PA14_43740 (Putative 5-oxo-L-prolinase), Pseudomonas aeruginosa [A0A0H2Z9G9]

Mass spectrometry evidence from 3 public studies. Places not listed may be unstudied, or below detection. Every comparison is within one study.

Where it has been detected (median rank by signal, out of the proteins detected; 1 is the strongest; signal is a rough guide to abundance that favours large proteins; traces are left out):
• pellicle biofilm; no. 1100 of 1800 (1 study)
• cultured cells; no. 2200 of 3600 (2 studies, 1900 to 2400)

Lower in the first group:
• Pseudomonas aeruginosa UCBPP-PA14 cells in MOPS minimal medium; nutrient-replete growth vs 48 h nitrogen starvation: 5.1-fold (n=4)